Oryza sativa OsJ_07538 (TOG domain-containing protein)

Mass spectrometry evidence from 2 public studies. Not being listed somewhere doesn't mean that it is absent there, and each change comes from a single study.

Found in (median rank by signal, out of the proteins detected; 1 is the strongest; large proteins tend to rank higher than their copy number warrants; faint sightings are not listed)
  leaf [rank 3800 of 7800 (1 study)]

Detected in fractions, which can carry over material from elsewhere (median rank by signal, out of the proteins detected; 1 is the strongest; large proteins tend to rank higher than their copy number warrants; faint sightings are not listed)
  leaf sheath, plasma membrane [rank 560 of 1900 (1 study)]

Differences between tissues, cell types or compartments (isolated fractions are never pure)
  seed vs leaf — Oryza sativa — 3× lower (n=3)